## Liver lipids in fed mice with tamoxifen-induced LIF expression compared with transgenic controls

TgLC mice express leukemia inhibitory factor (LIF), an IL-6 family cytokine, from a transgene after tamoxifen injection. TgL mice received tamoxifen without LIF induction and serve as controls. Livers were collected from fed animals and their lipids measured by LC-MS in positive ion mode.

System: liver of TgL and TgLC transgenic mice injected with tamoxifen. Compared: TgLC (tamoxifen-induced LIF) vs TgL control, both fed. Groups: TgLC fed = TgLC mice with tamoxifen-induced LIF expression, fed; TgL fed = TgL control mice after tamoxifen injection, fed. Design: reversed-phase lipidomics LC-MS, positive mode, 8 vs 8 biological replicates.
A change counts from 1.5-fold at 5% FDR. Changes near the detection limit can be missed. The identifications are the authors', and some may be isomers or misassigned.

Of 199 compounds tested, 10 were higher and 6 lower in “TgLC fed” than in “TgL fed”.

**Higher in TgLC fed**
{"compound": "TG 62:10", "factor": "3.1×", "same direction in": "8/8", "q": 0.02}
{"compound": "CE 20:3", "factor": "3×", "same direction in": "7/8", "q": 0.02}
{"compound": "CE 22:4", "factor": "2.9×", "same direction in": "7/8", "q": 0.02}
{"compound": "TG 62:9", "factor": "2.7×", "same direction in": "8/8", "q": 0.02}
{"compound": "SM 16:0;O2", "factor": "2.4×", "same direction in": "8/8", "q": 0.002}
{"compound": "TG 62:12", "factor": "2.3×", "same direction in": "8/8", "q": 0.03}
{"compound": "Cer 18:1;O2/16:0", "factor": "1.9×", "same direction in": "8/8", "q": 0.01}
{"compound": "Cer 18:1;O2/24:1", "factor": "1.6×", "same direction in": "8/8", "q": 0.02}
{"compound": "Cer 18:1;O2/24:2", "factor": "1.6×", "same direction in": "8/8", "q": 0.03}
{"compound": "PE 34:2", "factor": "1.5×", "same direction in": "8/8", "q": 0.02}

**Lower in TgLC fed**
{"name": "PE 38:3", "factor": "2.2×", "same direction in": "8/8", "q": 0.02}
{"name": "LPE 22:6", "factor": "2×", "same direction in": "8/8", "q": 0.02}
{"name": "TG 52:6", "factor": "1.9×", "same direction in": "8/8", "q": 0.02}
{"name": "PC 38:3", "factor": "1.7×", "same direction in": "8/8", "q": 0.04}
{"name": "PE 40:7", "factor": "1.7×", "same direction in": "8/8", "q": 0.002}
{"name": "TG 52:5", "factor": "1.6×", "same direction in": "8/8", "q": 0.03}

Very long polyunsaturated triglycerides (TG 62:9, TG 62:10, TG 62:12) and cholesteryl esters CE 20:3 and CE 22:4 are higher with LIF. So are sphingolipids, including SM 16:0 and the ceramides Cer 16:0, Cer 24:1 and Cer 24:2. PE 38:3, LPE 22:6 and the triglycerides TG 52:5 and TG 52:6 are lower.